## PF3D7_1360200 (ER membrane protein complex subunit 3), Plasmodium falciparum

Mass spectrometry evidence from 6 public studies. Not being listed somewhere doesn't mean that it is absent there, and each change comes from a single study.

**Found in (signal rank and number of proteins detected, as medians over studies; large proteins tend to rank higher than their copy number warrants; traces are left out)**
  gametocytes	#560 of 4300 (1 study)
  cultured cells	#560 of 3800 (2 studies)
  cultured cells (Plasmodium falciparum with Homo sapiens)	#610 of 2500 (1 study)
  stage V gametocytes	#700 of 2300 (1 study)
  asexual blood stage (Plasmodium falciparum with Homo sapiens)	#1200 of 5900 (1 study)

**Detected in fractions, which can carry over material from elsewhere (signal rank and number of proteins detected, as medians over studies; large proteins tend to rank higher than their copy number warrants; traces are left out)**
  gametocytes, 35-45% sucrose fraction	#450 of 1700 (1 study)